**BT_2077 (Acetolactate synthase (EC 2.2.1.6)), Bacteroides thetaiotaomicron**

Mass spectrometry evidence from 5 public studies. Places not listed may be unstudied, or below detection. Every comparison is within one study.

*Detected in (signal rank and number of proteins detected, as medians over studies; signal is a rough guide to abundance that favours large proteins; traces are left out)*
cultured cells (Bacteroides thetaiotaomicron with Agathobacter rectalis) [#680 of 2000 (1 study)]
cultured cells [#840 of 1900 (4 studies, 490 to 1200)]

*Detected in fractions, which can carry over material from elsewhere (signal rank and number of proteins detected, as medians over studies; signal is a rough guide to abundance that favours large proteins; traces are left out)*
cultured cells, membranes [#930 of 3200 (1 study)]

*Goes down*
egg-white protein vs glucose as sole carbon source, in Bacteroides thetaiotaomicron VPI-5482 cultures in minimal medium: 1.9x (n=3)
mucin vs glucose as sole carbon source, in Bacteroides thetaiotaomicron VPI-5482 cultures in minimal medium: 2.2x (n=3)
soy protein vs glucose as sole carbon source, in Bacteroides thetaiotaomicron VPI-5482 cultures in minimal medium: 1.7x (n=3)
rokA (glucokinase) deletion vs wild type, in whole cells of Bacteroides thetaiotaomicron VPI-5482: 2.2x (n=5)
rokA deletion in ppGpp0 background vs ppGpp0 alone, in whole cells of Bacteroides thetaiotaomicron VPI-5482: 2.6x (n=6)